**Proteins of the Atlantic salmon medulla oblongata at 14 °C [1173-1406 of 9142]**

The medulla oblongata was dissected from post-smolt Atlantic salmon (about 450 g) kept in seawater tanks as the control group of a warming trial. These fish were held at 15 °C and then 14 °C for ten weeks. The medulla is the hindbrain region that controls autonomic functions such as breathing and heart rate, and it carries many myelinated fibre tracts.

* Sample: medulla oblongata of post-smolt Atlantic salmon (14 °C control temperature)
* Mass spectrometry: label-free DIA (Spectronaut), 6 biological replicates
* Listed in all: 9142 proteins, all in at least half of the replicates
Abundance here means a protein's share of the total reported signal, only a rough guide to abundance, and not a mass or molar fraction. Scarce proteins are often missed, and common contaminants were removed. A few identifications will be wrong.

* bsg (Basigin isoform X1) — 77 ppm
* qars (glutamine--tRNA ligase) — 76 ppm
* EF1B (Elongation factor 1-beta) — 76 ppm
* LOC106562326 (Synaptotagmin-7-like) — 76 ppm
* LOC106571634 (Serine/threonine-protein phosphatase) — 76 ppm
* LOC106568007 (Drebrin-like isoform X1) — 76 ppm
* IF5 (Eukaryotic translation initiation factor 5) — 76 ppm
* tpp2 (Tripeptidyl-peptidase 2) — 76 ppm
* LOC106568237 (AP2-associated protein kinase 1-like isoform X1) — 76 ppm
* LOC106567293 (40S ribosomal protein S10-like isoform X1) — 76 ppm
* apeh (Acylamino-acid-releasing enzyme) — 76 ppm
* LOC106561960 (Rho GTPase-activating protein 1-like) — 76 ppm
* LOC106585012 (Transitional endoplasmic reticulum ATPase) — 75 ppm
* LOC106580821 (Transgelin) — 75 ppm
* LOC106570192 (Tropomyosin alpha-3 chain isoform X4) — 75 ppm
* LOC106604549 (Protein farnesyltransferase/geranylgeranyltransferase type-1 subunit alpha-like isoform X1) — 75 ppm
* LOC106608589 (Reticulon) — 75 ppm
* LOC106594878 (Guanine nucleotide-binding protein subunit alpha-13-like) — 75 ppm
* lrpap1 (Alpha-2-macroglobulin receptor-associated protein isoform X1) — 75 ppm
* LOC106589410 (Protein phosphatase 1B-like isoform X1) — 75 ppm
* cd200 (OX-2 membrane glycoprotein) — 75 ppm
* LOC106595467 (Electrogenic sodium bicarbonate cotransporter 1-like) — 75 ppm
* ROA0 (Heterogeneous nuclear ribonucleoprotein A0) — 75 ppm
* rps2 (40S ribosomal protein S2) — 75 ppm
* LOC106571571 (Methylmalonate-semialdehyde dehydrogenase [acylating], mitochondrial-like isoform X1) — 75 ppm
* LOC106568826 (La-related protein 4B-like isoform X1) — 75 ppm
* LOC106569870 (Brevican core protein-like isoform X1) — 75 ppm
* LOC106565239 (thioredoxin-disulfide reductase) — 75 ppm
* glo1 (Lactoylglutathione lyase) — 74 ppm
* LOC106600937 (26S proteasome non-ATPase regulatory subunit 11 isoform X1) — 74 ppm
* LOC106608576 (Ankyrin-2-like isoform X1) — 74 ppm
* NDUB7 (NADH dehydrogenase [ubiquinone] 1 beta subcomplex subunit 7) — 74 ppm
* LOC106572978 (Neural cell adhesion molecule L1.1-like) — 74 ppm
* ATPA (ATP synthase subunit alpha) — 74 ppm
* ASSY (Argininosuccinate synthase) — 74 ppm
* LOC106596074 (Vimentin-like) — 74 ppm
* LOC106587217 (Neuroplastin-like isoform X1) — 74 ppm
* LOC106561396 (Cytochrome b-c1 complex subunit Rieske, mitochondrial) — 74 ppm
* LOC106585265 (S-adenosylmethionine synthase) — 74 ppm
* ncan (Neurocan core protein) — 74 ppm
* acadvl (Very long-chain specific acyl-CoA dehydrogenase, mitochondrial isoform X1) — 74 ppm
* LOC106581064 (Chondroitin sulfate proteoglycan 5-like isoform X1) — 73 ppm
* LOC106568375 (G protein-coupled receptor kinase) — 73 ppm
* tprg1l (Tumor protein p63-regulated gene 1-like protein) — 73 ppm
* paca (Glucagon family neuropeptides isoform X1) — 73 ppm
* LOC106606054 (Pyruvate dehydrogenase [acetyl-transferring]-phosphatase 1, mitochondrial-like) — 73 ppm
* alat2 (alanine transaminase) — 73 ppm
* GBRL2 (Gamma-aminobutyric acid receptor-associated protein-like 2) — 73 ppm
* LOC100194674 (Oxidation resistance protein 1) — 73 ppm
* LOC106578385 (Protein disulfide-isomerase A4) — 73 ppm
* LOC106581048 (Septin-5-like isoform X1) — 73 ppm
* LOC106604363 (LRRN4 C-terminal-like protein) — 73 ppm
* IMDH1 (Inosine-5'-monophosphate dehydrogenase) — 73 ppm
* LOC106608004 (Echinoderm microtubule-associated protein-like 6 isoform X1) — 73 ppm
* ADRM1 (ADRM1) — 73 ppm
* LOC106593871 (Glutaredoxin 3-like) — 73 ppm
* LOC106603645 (Dihydropyrimidinase-related protein 5-like isoform X1) — 73 ppm
* LOC106608854 (GMP reductase) — 73 ppm
* LOC106566752 (Transporter) — 73 ppm
* LOC106568828 (WD repeat-containing protein 37-like isoform X1) — 73 ppm
* LOC106567519 (Long-chain-fatty-acid--CoA ligase) — 72 ppm
* NDUS5 (NADH dehydrogenase [ubiquinone] iron-sulfur protein 5) — 72 ppm
* LOC106567344 (DnaJ homolog subfamily C member 5-like isoform X1) — 72 ppm
* BAP31 (Endoplasmic reticulum transmembrane protein) — 72 ppm
* ipo5 (Importin-5) — 72 ppm
* sh3glb2 (Endophilin-B2 isoform X1) — 72 ppm
* LOC106608122 (Protein FAM49A-like isoform X1) — 72 ppm
* LOC106566864 (Dolichyl-diphosphooligosaccharide--protein glycosyltransferase 48 kDa subunit) — 72 ppm
* LOC106573702 (Cadherin-13-like isoform X1) — 72 ppm
* LOC106611399 (Dynactin subunit 1-like) — 72 ppm
* LOC106570629 (Programmed cell death 6-interacting protein-like) — 72 ppm
* LOC106593347 (ATP-dependent 6-phosphofructokinase, liver type-like) — 72 ppm
* LOC106575774 (Glycerol-3-phosphate dehydrogenase, mitochondrial) — 72 ppm
* LOC106611263 (Gephyrin-like isoform X1) — 72 ppm
* LOC106581192 (Calfacilitin-like) — 72 ppm
* LOC106561289 (Alpha-adducin-like isoform X1) — 72 ppm
* LOC106562714 (Tricarboxylate transport protein, mitochondrial-like) — 71 ppm
* hmgb1 (High mobility group protein B1 isoform X1) — 71 ppm
* LOC106569255 (Uroporphyrinogen decarboxylase) — 71 ppm
* CALB2 (Calretinin) — 71 ppm
* LOC106578022 (ATP-sensitive inward rectifier potassium channel 10-like) — 71 ppm
* LOC106567919 (Purkinje cell protein 4-like isoform X1) — 71 ppm
* PRDX6 (Peroxiredoxin-6) — 71 ppm
* LOC106577147 (Coiled-coil domain-containing protein 6-like) — 71 ppm
* LOC100136447 (C type lectin receptor B) — 71 ppm
* PEPL1 (Probable aminopeptidase NPEPL1) — 71 ppm
* pdcd5 (Programmed cell death protein 5 isoform X1) — 71 ppm
* atp9b (Phospholipid-transporting ATPase) — 71 ppm
* hrsp12 (2-iminobutanoate/2-iminopropanoate deaminase) — 71 ppm
* LOC106603778 (CAP-Gly domain-containing linker protein 2-like isoform X1) — 71 ppm
* rtcb (RNA-splicing ligase RtcB homolog) — 71 ppm
* LOC106560692 (ATP-dependent RNA helicase) — 70 ppm
* LOC106587279 (Dynein light intermediate chain) — 70 ppm
* LOC106603640 (Neural cell adhesion molecule 1-like isoform X1) — 70 ppm
* ddhd2 (Phospholipase DDHD2 isoform X1) — 70 ppm
* LOC106593403 (Contactin-1-like) — 70 ppm
* GRP78 (78 kDa glucose-regulated protein) — 70 ppm
* aldh6a1 (Methylmalonate-semialdehyde dehydrogenase [acylating], mitochondrial isoform X2) — 70 ppm
* LOC106561021 (Dihydrolipoyl dehydrogenase) — 70 ppm
* LOC106610570 (Dihydropyrimidinase-related protein 1-like) — 70 ppm
* LOC106589490 (Dual specificity mitogen-activated protein kinase kinase 4-like isoform X1) — 70 ppm
* LOC100380682 (Protein CDV3 homolog) — 70 ppm
* TYB12 (Thymosin beta) — 70 ppm
* DPP3 (Dipeptidyl peptidase 3) — 70 ppm
* LOC106563087 (Short-chain specific acyl-CoA dehydrogenase, mitochondrial-like isoform X1) — 70 ppm
* LOC106586004 (Electrogenic sodium bicarbonate cotransporter 1-like isoform X1) — 69 ppm
* TBCA (Tubulin-specific chaperone A) — 69 ppm
* DENR (Density-regulated protein) — 69 ppm
* salarin (Cystein proteinase inhibitor protein salarin) — 69 ppm
* LOC106583499 (Calcium-transporting ATPase) — 69 ppm
* prkce (Protein kinase C) — 69 ppm
* LOC106589883 (Vinculin) — 69 ppm
* LOC106601783 (Gephyrin-like) — 69 ppm
* LOC106584153 (Ubiquitin carboxyl-terminal hydrolase) — 69 ppm
* LOC106588465 (Adenylate kinase 2, mitochondrial) — 69 ppm
* ldha (L-lactate dehydrogenase) — 69 ppm
* LOC106613018 (Vacuolar protein sorting-associated protein 26B-like) — 69 ppm
* LOC106572971 (Ubiquitin-like modifier-activating enzyme 1) — 68 ppm
* LOC106609408 (Protein lin-7 homolog) — 68 ppm
* LOC106600424 (alanine transaminase) — 68 ppm
* KPRA (Phosphoribosyl pyrophosphate synthetase-associated protein 1) — 68 ppm
* LOC106608361 (ATP-dependent RNA helicase) — 68 ppm
* LOC106610660 (Ribosomal protein S6 kinase) — 68 ppm
* LOC106560579 (Retinal rod rhodopsin-sensitive cGMP 3',5'-cyclic phosphodiesterase subunit delta) — 68 ppm
* cpt2 (Carnitine O-palmitoyltransferase 2, mitochondrial) — 68 ppm
* LOC106600268 (Relaxin-3-like) — 68 ppm
* LOC106582262 (Nck-associated protein 1-like isoform X1) — 68 ppm
* c9 (Complement component C9) — 68 ppm
* DYLT3 (Dynein light chain Tctex-type 3) — 67 ppm
* LOC106577644 (Mitochondrial fission 1 protein) — 67 ppm
* armc6 (Armadillo repeat-containing protein 6) — 67 ppm
* LOC106603469 (BTB/POZ domain-containing protein KCTD7) — 67 ppm
* RL23A (60S ribosomal protein L23a) — 67 ppm
* LOC106583177 (Exportin-2) — 67 ppm
* LOC106611553 (Dihydropteridine reductase-like isoform X1) — 67 ppm
* ppm1b (Protein phosphatase 1B isoform X1) — 67 ppm
* CT027 (C20orf27) — 67 ppm
* LOC106585917 (Ras-related protein ORAB-1-like) — 67 ppm
* isoc1 (Isochorismatase domain-containing protein 1) — 67 ppm
* LOC106608994 (Phosphofurin acidic cluster sorting protein 1-like isoform X1) — 67 ppm
* LOC106575541 (Pre-B-cell leukemia transcription factor-interacting protein 1-like isoform X1) — 67 ppm
* mcp (Membrane cofactor protein isoform X1) — 67 ppm
* PRVU (Parvalbumin) — 67 ppm
* TAU (Microtubule-associated protein) — 67 ppm
* ermn (Ermin) — 66 ppm
* LOC106560919 (Protein NDRG4-like isoform X1) — 66 ppm
* LOC106584475 (DCC-interacting protein 13-beta-like) — 66 ppm
* LOC106567026 (HECT-type E3 ubiquitin transferase) — 66 ppm
* LOC106596990 (ubiquitinyl hydrolase 1) — 66 ppm
* LOC106563575 (Palmitoyltransferase) — 66 ppm
* LOC100136432 (Prion protein) — 66 ppm
* LOC106564548 (Serine hydrolase-like protein) — 66 ppm
* LOC106594233 (Kinectin-like isoform X1) — 66 ppm
* LOC106565914 (Voltage-gated potassium channel subunit beta-1) — 66 ppm
* tsfm (Elongation factor Ts, mitochondrial) — 66 ppm
* LOC106563938 (Serine/arginine-rich splicing factor 1B-like) — 66 ppm
* Y3374 (Methyltransferase DDB_G0268948) — 66 ppm
* LOC106577065 (Regulator of G-protein signaling 7-like isoform X1) — 66 ppm
* LOC106602756 (Succinate--CoA ligase) — 66 ppm
* TXD14 (Thioredoxin domain-containing protein 14) — 66 ppm
* LOC106582898 (Protein NDRG3-like isoform X1) — 66 ppm
* LOC106605238 (Myelin-associated glycoprotein-like isoform X1) — 66 ppm
* LOC106567730 (Cell adhesion molecule 1-like isoform X1) — 65 ppm
* COPG2 (Coatomer subunit gamma) — 65 ppm
* LOC106578170 (Fibrinogen beta chain-like) — 65 ppm
* LOC106573570 (Tubulin polymerization-promoting protein-like) — 65 ppm
* LOC106603767 (enoyl-CoA hydratase) — 65 ppm
* INPP (Inositol polyphosphate 1-phosphatase) — 65 ppm
* LOC106584362 (Phosphatase and actin regulator 4) — 65 ppm
* LOC106564944 (Secernin-2-like isoform X1) — 65 ppm
* LOC106585558 (Serine/threonine-protein phosphatase 2A 55 kDa regulatory subunit B) — 65 ppm
* LOC106563127 (alpha-1,2-Mannosidase) — 65 ppm, found in 4 of 6
* LOC106583991 (SH3-containing GRB2-like protein 3-interacting protein 1) — 65 ppm
* LOC106590406 (alanine transaminase) — 65 ppm
* LOC100194665 (26S proteasome non-ATPase regulatory subunit 7 like 1) — 65 ppm
* LOC106575823 (Microtubule-associated protein) — 65 ppm
* actn4 (Alpha-actinin-4 isoform X6) — 65 ppm
* LOC106589958 (Calpain-1 catalytic subunit-like) — 65 ppm
* DDB1 (DNA damage-binding protein 1) — 65 ppm
* LOC106599146 (ATP-binding cassette sub-family D member 3-like) — 65 ppm
* LOC106609358 (Cold shock domain-containing protein C2-like) — 64 ppm
* LOC106580678 (RNA-binding protein FUS-like isoform X1) — 64 ppm
* LOC106574979 (Dystrophin-like) — 64 ppm
* LOC106592928 (Protein tweety homolog) — 64 ppm
* pfkfb2 (6-phosphofructo-2-kinase/fructose-2, 6-bisphosphatase 2 isoform X1) — 64 ppm
* DIRA2 (GTP-binding protein Di-Ras2) — 64 ppm
* LOC106567268 (Neurofascin-like isoform X1) — 64 ppm
* LOC106561857 (Annexin) — 64 ppm
* LOC106610655 (Calcipressin-2-like) — 64 ppm
* LOC106576152 (10-formyltetrahydrofolate dehydrogenase) — 64 ppm
* PP1G (Serine/threonine-protein phosphatase) — 64 ppm
* vps39 (Vam6/Vps39-like protein isoform X1) — 64 ppm
* LOC106576963 (Rap1 GTPase-GDP dissociation stimulator 1-like) — 64 ppm
* mfn2 (Mitofusin-2) — 64 ppm
* LOC106583925 (Clathrin coat assembly protein AP180-like isoform X1) — 63 ppm
* LOC106568872 (Carbonic anhydrase-related protein-like isoform X1) — 63 ppm
* LAB (Lupus La protein homolog B) — 63 ppm
* pax7 (Paired box protein 7) — 63 ppm, found in 3 of 6
* NDUA5 (NADH dehydrogenase [ubiquinone] 1 alpha subcomplex subunit 5) — 63 ppm
* CAPZB (F-actin-capping protein subunit beta) — 63 ppm
* LOC106580622 (Uncharacterized protein LOC106580622) — 63 ppm
* LOC106576984 (Isoaspartyl peptidase/L-asparaginase) — 63 ppm
* LOC106565867 (Solute carrier family 2, facilitated glucose transporter member 1-like) — 63 ppm
* PHS (4a-hydroxytetrahydrobiopterin dehydratase) — 63 ppm
* LOC106572544 (C4b-binding protein alpha chain-like isoform X1) — 63 ppm
* LOC106598959 (14-3-3 protein beta/alpha-like) — 63 ppm
* LOC106561826 (Synaptotagmin-7-like) — 63 ppm
* ctbp1 (C-terminal-binding protein 1 isoform X1) — 63 ppm
* IF4H (Eukaryotic translation initiation factor 4H) — 62 ppm
* LOC106579779 (Abhydrolase domain-containing protein 16A-like) — 62 ppm
* LOC106585764 (Hyaluronan and proteoglycan link protein 1-like isoform X1) — 62 ppm
* LOC106608730 (RNA-binding protein 4.1-like) — 62 ppm
* LOC106579852 (Long-chain-fatty-acid--CoA ligase) — 62 ppm
* cdipt (CDP-diacylglycerol--inositol 3-phosphatidyltransferase) — 62 ppm
* nudt9 (ADP-ribose pyrophosphatase, mitochondrial isoform X1) — 62 ppm
* LOC106599488 (Pitrilysin metalloproteinase 1) — 62 ppm
* LOC106565658 (Serine/arginine-rich splicing factor 3 isoform X2) — 62 ppm
* LOC106575942 (Glyceraldehyde-3-phosphate dehydrogenase) — 62 ppm
* LOC106581211 (Flotillin) — 62 ppm
* snx2 (Sorting nexin-2 isoform X1) — 62 ppm
* LOC106578876 (WW domain-binding protein 2-like) — 62 ppm
* LOC106577684 (RNA-binding protein 4B-like) — 62 ppm
* LOC106581152 (Neural cell adhesion molecule 1-like isoform X1) — 62 ppm
* PTPA (Serine/threonine-protein phosphatase 2A activator) — 62 ppm
* tbc1d24 (TBC1 domain family member 24) — 62 ppm
* LOC106609762 (Plexin-A4-like) — 62 ppm
* LOC106568845 (Long-chain-fatty-acid--CoA ligase 3-like) — 62 ppm
* pacsin1 (Protein kinase C and casein kinase substrate in neurons protein 1 isoform X1) — 62 ppm
* LOC106612686 (A-kinase anchor protein 12-like) — 62 ppm
* mtx2 (Metaxin-2 isoform X1) — 62 ppm
* CYTB (Cystatin-B) — 62 ppm
* LOC106591689 (4-aminobutyrate aminotransferase, mitochondrial-like) — 61 ppm
* LOC106585590 (Long-chain-fatty-acid--CoA ligase) — 61 ppm
* PSD8 (26S proteasome non-ATPase regulatory subunit 8) — 61 ppm